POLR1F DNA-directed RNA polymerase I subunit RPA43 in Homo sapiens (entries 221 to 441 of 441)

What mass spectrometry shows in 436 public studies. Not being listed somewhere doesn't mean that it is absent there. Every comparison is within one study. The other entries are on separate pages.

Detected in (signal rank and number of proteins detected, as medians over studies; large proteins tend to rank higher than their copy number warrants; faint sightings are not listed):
* mammary xenograft tumor (Homo sapiens with Mus musculus); rank 4300 of 8100 (1 study)
* foreskin fibroblasts; rank 4600 of 9000 (1 study)
* T47D cells; rank 3600 of 5600 (3 studies, 3200 to 3600)
* Huh7 cells (Homo sapiens with SARS coronavirus); rank 3900 of 6500 (1 study)
* DU145 cells; rank 3800 of 6000 (1 study)
* JeKo-1 cells; rank 3600 of 5500 (1 study)
* K029A cells; rank 4000 of 6600 (1 study)
* OVCAR-3 cells; rank 4600 of 8700 (2 studies, 4400 to 4800)
* SNU-423 cells; rank 4000 of 6600 (1 study)
* BJ-5ta cells; rank 4000 of 6400 (1 study)
* fibroblasts (Homo sapiens with Murine respirovirus); rank 4200 of 7300 (1 study)
* pancreatic cancer cells; rank 4200 of 7000 (2 studies, 3100 to 5200)
* pericytes (Homo sapiens with Severe acute respiratory syndrome coronavirus 2); rank 4000 of 6500 (1 study)
* MRC-5 cells; rank 3800 of 5900 (1 study)
* renal proximal tubular epithelial cells; rank 4000 of 6400 (1 study)
* A549-ACE2 cells (Homo sapiens with Severe acute respiratory syndrome coronavirus 2); rank 3800 of 5700 (1 study)
* A549-ACE2 cells (Homo sapiens with Severe acute respiratory syndrome-related coronavirus); rank 3800 of 5700 (1 study)
* cardiac endothelial cells; rank 4600 of 8400 (1 study)
* renal proximal tubular epithelial cells (Homo sapiens with BK polyomavirus); rank 4000 of 6400 (1 study)
* lung endothelial cells; rank 4600 of 8500 (1 study)
* EBC-1 cells; rank 4200 of 7100 (1 study)
* QBI-293 cells; rank 4200 of 7000 (1 study)
* kidney endothelial cells; rank 4600 of 8500 (1 study)
* LS174T cells; rank 3900 of 6000 (1 study)
* naive T cells; rank 3700 of 5400 (1 study)
* germinal vesicle oocytes; rank 3900 of 6000 (1 study)
* liver sinusoidal endothelial cells; rank 4200 of 6800 (1 study)
* MV4-11 cells; rank 4200 of 6700 (5 studies, 2900 to 4600)
* colorectal cancer organoids; rank 4000 of 6200 (1 study)
* HaCaT cells (Homo sapiens with Human alphaherpesvirus 1); rank 3900 of 5800 (1 study)
* MDA-MB-468 cells; rank 4200 of 6700 (3 studies, 2900 to 4400)
* colon cancer cells; rank 4000 of 6100 (1 study)
* embryoid bodies; rank 5100 of 9500 (1 study)
* SW480 cells; rank 4800 of 8500 (3 studies, 4200 to 4900)
* lung tumor; rank 4200 of 6600 (2 studies, 4100 to 4400)
* TT cells; rank 4700 of 8100 (1 study)
* WM239A cells; rank 4400 of 7200 (1 study)
* A673 cells; rank 4200 of 6300 (1 study)
* fibroblasts (Homo sapiens with human cytomegalovirus); rank 4300 of 6600 (1 study)
* UT-7 cells; rank 4000 of 5900 (1 study)
* iPSC-derived cardiac cells; rank 4400 of 6800 (1 study)
* T-ALL cells; rank 4600 of 7500 (1 study)
* AC16 cells; rank 4300 of 6500 (2 studies, 4200 to 4400)
* induced neurons; rank 4400 of 6700 (2 studies, 4100 to 4700)
* RC-K8 cells; rank 4800 of 7800 (1 study)
* MFM223 and MDA-MB-231 cells; rank 4500 of 6900 (1 study)
* skin organoid epidermis; rank 4600 of 7100 (1 study)
* HMy2.C1R cells; rank 4800 of 7700 (1 study)
* ovarian clear cell carcinoma cells; rank 4200 of 6100 (1 study)
* colon organoids; rank 4700 of 7500 (1 study)
* LS1034 cells; rank 4800 of 7900 (1 study)
* liver endothelial cells; rank 5000 of 8400 (1 study)
* MCF-7 cells; rank 4900 of 7800 (9 studies, middle half 3700 to 5100)
* Ishikawa cells; rank 4500 of 6800 (1 study)
* pericytes (Homo sapiens with Human immunodeficiency virus 1 with Severe acute respiratory syndrome coronavirus 2); rank 4400 of 6500 (1 study)
* blood outgrowth endothelial cells; rank 5000 of 8300 (1 study)
* iPSC-derived retinal pigment epithelium; rank 4900 of 7600 (1 study)
* pericytes; rank 4500 of 6500 (1 study)
* HEK293 Flp-In cells; rank 5200 of 8400 (1 study)
* TEX cells; rank 4600 of 6800 (1 study)
* A549-hACE2 cells; rank 4600 of 6700 (1 study)
* A549-hACE2 cells (Homo sapiens with Severe acute respiratory syndrome coronavirus 2); rank 4600 of 6700 (1 study)
* lentoid bodies; rank 5300 of 8700 (1 study)
* urothelial cells (Homo sapiens with BK polyomavirus); rank 5000 of 7500 (1 study)
* mesenchymal stem cells; rank 5000 of 7500 (1 study)
* lung; rank 5900 of 9800 (2 studies, 5600 to 6200)
* urothelial cells; rank 5200 of 7500 (1 study)
* D283 Med cells; rank 5800 of 9600 (1 study)
* A-498 cells; rank 5200 of 7400 (1 study)
* SEM cells; rank 5500 of 8100 (1 study)
* KCNR cells; rank 5800 of 8700 (1 study)
* colorectal tumor; rank 6700 of 10000 (1 study)

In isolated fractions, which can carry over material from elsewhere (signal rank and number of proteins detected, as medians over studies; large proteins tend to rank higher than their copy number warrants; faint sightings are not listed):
* HEK293 cells, chromatin; rank 780 of 4500 (1 study)
* BEAS-2B cells, nucleus; rank 820 of 3600 (1 study)
* KBM-7 cells, chromatin; rank 860 of 3200 (1 study)
* HEK293 cells, Sarkosyl-soluble fraction; rank 950 of 3300 (1 study)

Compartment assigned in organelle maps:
* nucleus; U2OS cells, Flp-In 293 cells, iNeurons

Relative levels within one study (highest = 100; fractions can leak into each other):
* HCC1937 cells 100, SK-BR-3 cells 99, BT-549 cells 89, HCC1954 cells 85, down to MCF7 cells 52
* NB4 cells 100, PL-21 cells 100, KG-1 cells 84, HL-60 cells 82, down to MV4-11 cells 31
* KYSE-270 cells 100, SU.86.86 cells 76, TT cells 41, COR-L24 cells 20
* PH5CH hepatocytes 100, Hep3B cells 70, HLE cells 67, HuH-6 cells 66, down to PLC/PRF/5 cells 28
* Jurkat cells 100, A431 cells 82, SK-MEL-147 cells 81, BLM cells 79, down to MCF7 cells 26
* AsPC-1 cells 100, MIA PaCa-2 cells 82, PANC-1 cells 42, SW1990 cells 39, down to HPAC cells 35
* RKO cells 100, K562 cells 76, LNCaP cells 69, U2OS cells 69, down to GAMG cells 19
* PH5CH cells 100, PH5CM-LTb1 cells 87, PH5CH-LTm cells 78, Hep3B cells 70, down to PLC/PRF/5 cells 28

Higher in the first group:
* human 22Rv1 prostate cancer cells vs human RWPE-1 benign prostate epithelial cells; 22Rv1 prostate cancer cells vs benign RWPE-1 cells, both in MEM: 2-fold (n=3)
* migrasomes purified from human 786-O renal carcinoma cells; ITM2B knockdown vs control: 1.8-fold (n=3)
* primary B cells isolated from human peripheral blood and cultured; EBV infection (2 days) vs uninfected: 2-fold (n=3)
* primary B cells isolated from human peripheral blood and cultured; EBV infection (4 days) vs uninfected: 1.7-fold (n=3)
* primary B cells isolated from human peripheral blood and cultured; EBV infection (7 days) vs uninfected: 1.5-fold (n=3)
* patient-derived GNS166 glioma stem cells cultured as adherent neural stem cell cultures; 5 µM FRB44 vs untreated: 1.7-fold (n=4)
* patient-derived GNS166 glioma stem cells cultured as adherent neural stem cell cultures; 5 µM FRB56 vs untreated: 2-fold (n=4)
* human HCT116 colon cancer cells; 40 µM berberine vs DMSO control: 2-fold (n=3, technical repeats)
* human HEK293T cells; MLN4924 (2 µM, 24 h) vs DMSO: 1.9-fold (n=3)
* human HEK293T cells; cPDS vs untreated: 1.5-fold (n=5)
* human HEK293T cells; MG132 vs DMSO in complete medium: 3.1-fold (n=4)
* human HEK293T cells; MLN4924 vs DMSO in complete medium: 2.9-fold (n=4)
* human HEK293T cells; MG132 vs DMSO in cysteine-free medium: 3.1-fold (n=4)
* human HEK293T cells; MLN4924 vs DMSO in cysteine-free medium: 2-fold (n=4)
* human HFF-1 foreskin fibroblasts; HCMV infection (72 h) vs mock, in ZAP knockout cells: 1.9-fold (n=4)
* H9 human embryonic stem cells differentiating into induced neurons by NGN2 induction; day 1 vs day 0 of neuronal differentiation: 1.4-fold (n=2)
* H9 human embryonic stem cells differentiating into induced neurons by NGN2 induction; day 4 vs day 0 of neuronal differentiation: 1.5-fold (n=2)
* H9 human embryonic stem cells differentiating into induced neurons by NGN2 induction; day 6 vs day 0 of neuronal differentiation: 1.3-fold (n=2)
* human induced pluripotent stem cells 201B7 vs human dermal fibroblasts HDF1388 in culture; iPSC 201B7 vs parental dermal fibroblasts: 2.3-fold (n=3)
* human induced pluripotent stem cells differentiated into keratinocytes in culture; passage 0 vs day 17 of differentiation: 1.6-fold (n=5)
* human iPSC-derived (KOLF2.1J) neurons differentiated for 21 days; HSV-1 (MOI 1, 5 days) vs mock infection: 1.7-fold (n=3)
* human Ff-I01 iPSCs differentiated into hepatocyte-like cells in 2D culture; day 7 of differentiation vs day 0 iPSCs: 1.3-fold (n=3)
* lung tissue of non-small cell lung cancer patients; lung tumor vs normal tumor-adjacent tissue: 1.9-fold (n=25)
* IL-2 expanded human MAIT cells isolated from blood and cultured; stimulation (anti-CD3/CD28, IL-12, IL-18, 18 h) vs IL-2 only: 1.7-fold (n=4)
* human MCF7 breast cancer cells; long-term estrogen-deprived (LTED) vs parental, both serum-starved and unstimulated: 2.3-fold (n=3)
* human MCF7 breast cancer cells; long-term estrogen-deprived (LTED) cells in their own estrogen-free medium vs parental cells in normal medium: 2.3-fold (n=3)
* human MCF7 breast cancer cells; long-term estrogen deprivation vs parental regular medium: 2.5-fold (n=3)
* human PANC-1 pancreatic cancer cells; PRLX-93936 (500 nM, 10 h) vs DMSO: 2.2-fold (n=3)
* human induced pluripotent stem cell-derived retinal pigment epithelium monolayers; 12 h after enzymatic dissociation vs undissociated monolayer: 1.3-fold (n=3)
* human induced pluripotent stem cell-derived retinal pigment epithelium monolayers; 48 h after enzymatic dissociation vs undissociated monolayer: 1.3-fold (n=3)
* in vitro differentiated human SGBS adipocytes; rosiglitazone vs DMSO (8 days): 1.6-fold (n=3)
* in vitro differentiated human SGBS adipocytes; 10 µM TCBPS vs DMSO (8 days): 1.5-fold (n=4)
* human THP-1 cells; Semliki Forest virus infection vs mock: 1.6-fold (n=4)

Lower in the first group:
* human A431 epidermoid carcinoma cells; gefitinib (48 h) vs untreated, both with control siRNA: 1.4-fold (n=3)
* human A431 epidermoid carcinoma cells; gefitinib (48 h) vs untreated, both with BCL6 siRNA: 1.4-fold (n=3)
* 10-week cortical organoids differentiated from human induced pluripotent stem cells vs human induced pluripotent stem cells (UCLiOO017-A-1 line); cortical organoids (IDMA medium) vs undifferentiated iPSCs: quantified only in iPSC (n=3)
* human neural stem cells differentiated in culture for 14 days vs human neural stem cells in culture; 14 days of differentiation (PBS) vs undifferentiated: 1.8-fold (n=3)
* human HCC827 lung adenocarcinoma cells; gefitinib-resistant HCC827/GR vs parental HCC827: 1.7-fold (n=3)
* human HEK293 cells; MRPS27 knockout vs wild type: 1.7-fold (n=4)
* human HEK293T cells; cysteine-free medium vs complete medium (24 h): 1.9-fold (n=4)
* human hTERT RPE-1 retinal pigment epithelial cells; ionizing radiation-induced senescence vs proliferating cells: 1.8-fold (n=4)
* human Huh7 hepatoma cells; MERS-CoV infection (24 h) vs mock: 1.7-fold (n=3)
* human imBMEP-A immortalized bone marrow erythroid progenitor cells; day 7 vs day 0 of differentiation: 2.5-fold (n=8)
* proliferative early-passage human IMR90 lung fibroblasts; serum starvation (0.01% FBS, 1 day) vs complete medium: 1.6-fold (n=3)
* induced hepatocytes differentiated from human iPSCs in culture vs human induced pluripotent stem cells; induced hepatocytes vs iPSCs, both control: 2.9-fold (n=5)
* H9 human embryonic stem cells differentiating into induced neurons by NGN2 induction; day 12 vs day 0 of neuronal differentiation: 1.6-fold (n=2)
* human iPSC-derived cells carrying doxycycline-inducible NGN2, cultured feeder-free; day 7 of neuronal induction vs undifferentiated iPSCs: 2.3-fold (n=3)
* human iPSC-derived cells carrying doxycycline-inducible NGN2, cultured feeder-free; day 14 of neuronal induction vs undifferentiated iPSCs: 2.2-fold (n=3)
* human iPSC-derived cardiomyocytes; day 60 vs day 5 of maturation, wild type: 3.2-fold (n=3)
* human iPSC-derived cardiomyocytes; day 60 vs day 5 of maturation, cTnC D65A mutant: 6.4-fold (n=3)
* human iPSC-derived endothelial cells vs human induced pluripotent stem cells; iPSC-derived endothelial cells (day 21) vs undifferentiated iPSCs: 2.9-fold (n=3)
* human induced pluripotent stem cells differentiated into keratinocytes in culture; day 17 of differentiation vs day 0: 2.3-fold (n=5)
* human KOLF2.1J iPSCs differentiated into neurons in culture; day 28 of neuronal differentiation vs undifferentiated iPSCs: 1.5-fold (n=5)
* human Ff-I01 iPSCs differentiated into hepatocyte-like cells in 2D culture; day 21 of differentiation vs day 0 iPSCs: 1.8-fold (n=3)
* NP-40-soluble proteins of human K562 cells; heat shock (0 h recovery) vs mock shock: 1.5-fold (n=3)
* NP-40-soluble proteins of human K562 cells; heat shock (1 h recovery) vs mock shock: 1.3-fold (n=3)
* NP-40-soluble proteins of human K562 cells; heat shock (2 h recovery) vs mock shock: 1.4-fold (n=3)
* immortalized human KM155C25 skeletal muscle satellite cells; differentiation day 3 (72 h) vs proliferating myoblasts (day -1): 1.4-fold (n=3)
* immortalized human KM155C25 skeletal muscle satellite cells; differentiation day 4 (96 h) vs proliferating myoblasts (day -1): 1.6-fold (n=3)
* human LNCaP cells grown in charcoal-stripped serum medium; 10 nM R1881 vs ethanol vehicle: 2-fold (n=3)
* human LUHMES cells differentiated towards neurons in culture; day 15 of differentiation vs day 0, wild type: 3.1-fold (n=3)
* human MCF7 breast cancer cells; tamoxifen-resistant (TAMR) vs parental, both serum-starved and unstimulated: 1.6-fold (n=3)
* human MCF7 breast cancer cells; tamoxifen-resistant (TAMR) cells with 4-hydroxytamoxifen vs parental cells in normal medium: 1.7-fold (n=3)
* human MDA-MB-231 breast cancer cells; CD44 siRNA knockdown vs control: 1.3-fold (n=3)
* in vitro polarized macrophages derived from blood monocytes of healthy donors; M1 polarization (LPS + IFN-gamma) vs M2 polarization (IL-4 + IL-13): quantified only in M2 macrophages (n=3)
* human ReNcell neural stem cells differentiated into neurons; day 3 vs day 0 of neuronal induction, 2D culture: 2.1-fold (n=2)
* human ReNcell neural stem cells differentiated into neurons; day 8 vs day 0 of neuronal induction, 2D culture: 2.3-fold (n=2)
* human ReNcell neural stem cells differentiated into neurons; day 18 vs day 0 of neuronal induction, 2D culture: 1.8-fold (n=2)
* human ReNcell neural stem cells differentiated into neurons; day 3 vs day 0 of neuronal induction, 3D culture: 1.5-fold (n=2)
* human ReNcell neural stem cells differentiated into neurons; day 18 vs day 0 of neuronal induction, 3D culture: 1.4-fold (n=2)
* human SH-SY5Y neuroblastoma cells; retinoic acid in 10% FBS for 6 days vs undifferentiated: 1.6-fold (n=3)
* human SH-SY5Y neuroblastoma cells; retinoic acid then retinoic acid plus TPA in 10% FBS for 6 days vs undifferentiated: 2-fold (n=3)
* human SH-SY5Y neuroblastoma cells; retinoic acid then retinoic acid plus TPA in 3% FBS for 6 days vs undifferentiated: 3.3-fold (n=3)
* PMA-differentiated human THP-1 macrophages vs human THP-1 cells; PMA-differentiated M0 macrophages vs undifferentiated THP-1 monocytes: 3.2-fold (n=3)
* human WI-38 fibroblast cells; aging vs control: 1.8-fold

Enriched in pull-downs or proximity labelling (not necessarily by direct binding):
* pull-downs with recombinant AMP-Rlig1 from lysates of human HEK293 Rlig1-knockout cells vs pull-downs with beads alone from lysates of human HEK293 Rlig1-knockout cells; AMP-Rlig1 pull-down vs bead control, menadione-treated cells: 4.3-fold (n=3)
* anti-myc pull-downs from human HEK293T cells; EMC1-myc (Bpa variants) pull-down vs empty vector control: 3.3-fold (n=4)
* RNA-binding protein pull-downs from human Jurkat T cells co-incubated with EVs from RBE cells; EV RNA-tagged pull-down vs control, 3 h co-incubation: quantified only in EV RNA 3 h (n=3)
* RNA-binding protein pull-downs from human Jurkat T cells co-incubated with EVs from RBE cells; EV RNA-tagged pull-down vs control, 5 h co-incubation: quantified only in EV RNA 5 h (n=3)
* streptavidin BioID pull-downs from human LX-2 hepatic stellate cells; BirA-YAP pull-down vs BirA empty: 2.6-fold (n=3)
* streptavidin BioID pull-downs from human LX-2 hepatic stellate cells; BirA-TAZ pull-down vs BirA empty: 2.1-fold (n=3)

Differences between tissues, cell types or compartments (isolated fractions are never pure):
* Homo sapiens; blood outgrowth endothelial cells vs umbilical vein endothelial cells, both untreated: 1.6-fold lower (n=3)
* Homo sapiens culture medium; CAF secretome vs colorectal cancer cell secretome: 1.7-fold higher (n=9)
* Homo sapiens CD4+ T cells; nucleus vs cytosol, resting cells: 4.8-fold higher (n=3)
* Homo sapiens foreskin fibroblasts; nuclear vs cytoplasmic fraction, mock-infected: quantified only in Nucleus mock (n=3)
* Homo sapiens; immortalized HCMEC/D3 cells vs primary HBMVEC: 1.5-fold lower (n=3)
* Homo sapiens HEK293F cells; nuclear fraction vs cytoplasmic fraction: 4.2-fold higher (n=4)
* Homo sapiens; HepG2 cells vs PH5CH hepatocytes: 2.3-fold lower (n=3)
* Homo sapiens; hiPS cells vs HEK293 cells, both carrying inducible KRAB-dCas9: 2.8-fold lower (n=3)
* Homo sapiens; KURAMOCHI vs NIHOVCAR3 cells: 2.3-fold lower (n=6)
* Homo sapiens; KURAMOCHI vs CAOV3 cells: 2-fold lower (n=6)
* human neural stem cells; nucleus vs whole cell input: 2-fold higher (n=4)
* human neural stem cells; nucleus vs cytosol: 1.9-fold higher (n=4)
* Homo sapiens; hSYN1::dTomato+ neurons vs SOX2::EGFP+ progenitors at day 40: 2.5-fold lower (n=3)

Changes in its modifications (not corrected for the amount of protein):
* S242 phosphorylation (Q3B726): human D425 medulloblastoma cells; bFGF (50 ng/ml, 5 min) vs PBS, both with DMSO pretreatment: 1.4-fold lower (n=3)
* S242 phosphorylation (Q3B726): human PANC-1 pancreatic carcinoma cells; vvDD-IL2 vaccinia virus infection vs mock: 1.3-fold lower (n=4)
* S304 phosphorylation (Q3B726): human cardiac myocytes (HCM) in culture; 10% serum (10 min) vs untreated: 5.6-fold higher (n=4)
* S304 phosphorylation (Q3B726): human Jurkat T cells; activation for 18 h vs unstimulated: 1.6-fold higher (n=3)
* S316 phosphorylation (Q3B726): human BL-2 Burkitt lymphoma cells; 30 min anti-IgM stimulation vs unstimulated, both with DMSO solvent: 2.3-fold higher (n=2)
* S316 phosphorylation (Q3B726): human BT-474 cells; 10% serum (10 min) vs untreated: 2.2-fold higher (n=4)
* S316 phosphorylation (Q3B726): human DLD-1 cells; 10% serum (10 min) vs untreated: 1.9-fold higher (n=4)
* S316 phosphorylation (Q3B726): human NCI-H358 lung cancer cells; MRTX1257 (24 h) vs DMSO: 3.5-fold lower (n=4)
* S316 phosphorylation (Q3B726): human HaCaT cells; 10% serum (10 min) vs untreated: 1.7-fold higher (n=4)
* S316 phosphorylation (Q3B726): human HepG2 cells; 10% serum (10 min) vs untreated: 1.6-fold higher (n=4)
* S316 phosphorylation (Q3B726): human iPSC-derived alveolar epithelial type 2 cells carrying doxycycline-inducible KRAS G12D; doxycycline-induced KRAS G12D vs vehicle: 1.4-fold higher (n=4)
* S316 phosphorylation (Q3B726): human Jurkat T cells; activation for 6 h vs unstimulated: 7.4-fold higher (n=3)
* S316 phosphorylation (Q3B726): human MCF-7 breast cancer cells; FGF4 (1 h) vs untreated: 5.7-fold higher (n=3)
* S316 phosphorylation (Q3B726): human MCF7 breast cancer cells; long-term estrogen-deprived (LTED) vs parental, both serum-starved and unstimulated: 8-fold higher (n=3)
* S316 phosphorylation (Q3B726): human MIA PaCa-2 pancreatic cancer cells; MRTX1257 (24 h) vs DMSO: 2.2-fold lower (n=4)
* S316 phosphorylation (Q3B726): human PANC-1 pancreatic carcinoma cells; vvDD-IL2 vaccinia virus infection vs mock: 2-fold higher (n=4)
* S316 phosphorylation (Q3B726): human RPE-1 retinal pigment epithelial cells; DYRK1A(WT)-SFB overexpression vs parental: 1.4-fold higher (n=4)
* S316 phosphorylation (Q3B726): differentiated human SGBS adipocytes at day 12; 2 µM rosiglitazone vs solvent control: 5.1-fold lower (n=4)
* S316 phosphorylation (Q3B726): differentiated human SGBS adipocytes at day 12 vs human SGBS preadipocytes; differentiated adipocytes (solvent) vs preadipocytes: 2.1-fold higher (n=4)
* S316 phosphorylation (Q3B726): human skin-derived mast cells cultured from skin; SCF (8 min) vs untreated: 4.6-fold higher (n=3)
* S316 phosphorylation (Q3B726): human skin-derived mast cells cultured from skin; SCF (30 min) vs untreated: 4.5-fold higher (n=3)
* S316 phosphorylation (Q3B726): human skin-derived mast cells cultured from foreskin tissue; SCF (8 min) vs untreated: 4.6-fold higher (n=3)
* S316 phosphorylation (Q3B726): human skin-derived mast cells cultured from foreskin tissue; SCF (30 min) vs untreated: 4.5-fold higher (n=3)
* S316 phosphorylation (Q3B726): human SW837 colorectal cancer cells; MRTX1257 (24 h) vs DMSO: 3-fold lower (n=4)
* S316 phosphorylation (Q3B726): human T24 bladder cancer cells; hypoxia and glucose deprivation vs normoxia and glucose-replete: 2.2-fold lower (n=3)
* S316 phosphorylation (Q3B726): human U251 glioblastoma cells; 10 µM ALGERNON (72 h) vs untreated: 1.5-fold higher (n=4)
* S316 phosphorylation (Q3B726): human WM239a melanoma cells stably expressing BRAF V600E; trametinib (1 µM, 2 h) vs DMSO: 2.9-fold lower (n=4)
* S328 phosphorylation (Q3B726): human BL-2 Burkitt lymphoma cells; 30 min anti-IgM stimulation vs unstimulated, both with DMSO solvent: 3-fold higher (n=2)
* S328 phosphorylation (Q3B726): human iPSC-derived alveolar epithelial type 2 cells carrying doxycycline-inducible KRAS G12D; doxycycline-induced KRAS G12D vs vehicle: 1.3-fold higher (n=4)
* S328 phosphorylation (Q3B726): human Jurkat T cells; activation for 6 h vs unstimulated: 3.5-fold higher (n=3)
* S328 phosphorylation (Q3B726): human PANC-1 pancreatic carcinoma cells; vvDD-IL2 vaccinia virus infection vs mock: 1.4-fold higher (n=4)
* S328 phosphorylation (Q3B726): differentiated human SGBS adipocytes at day 12 vs human SGBS preadipocytes; differentiated adipocytes (solvent) vs preadipocytes: 2.2-fold higher (n=4)
* S60 phosphorylation (Q3B726): human Jurkat T cells; activation for 18 h vs unstimulated: 1.6-fold higher (n=3)
* S60 phosphorylation (Q3B726): human liver cancer cells; PIM3 overexpression vs control: 2.6-fold higher (n=3)
* S60 phosphorylation (Q3B726): human MCF7 breast cancer cells; long-term estrogen-deprived (LTED) vs parental, both serum-starved and unstimulated: 6-fold higher (n=3)
* S60 phosphorylation (Q3B726): human OVCAR5 ovarian cancer cells; cisplatin for 24 h vs untreated, V5 control cells: 2-fold lower (n=4)
* T322 phosphorylation (Q3B726): human DLD-1 cells; 10% serum (10 min) vs untreated: 3.7-fold lower (n=4)
* T322 phosphorylation (Q3B726): human NCI-H358 lung cancer cells; MRTX1257 (24 h) vs DMSO: 1.9-fold higher (n=4)
* T322 phosphorylation (Q3B726): human JMSU1 bladder cancer cells; erdafitinib-resistant vs parental: 3.4-fold lower (n=3)
* T322 phosphorylation (Q3B726): human OVCAR5 ovarian cancer cells; cisplatin for 24 h vs untreated, V5 control cells: 2.3-fold higher (n=4)
* T322 phosphorylation (Q3B726): human OVCAR5 ovarian cancer cells; cisplatin for 24 h vs untreated, V5-CT45 cells: 2.8-fold higher (n=4)
* T322 phosphorylation (Q3B726): human OVCAR-8 ovarian cancer cells; brigatinib (2.5 µM, 24 h) vs untreated: 1.6-fold lower (n=3)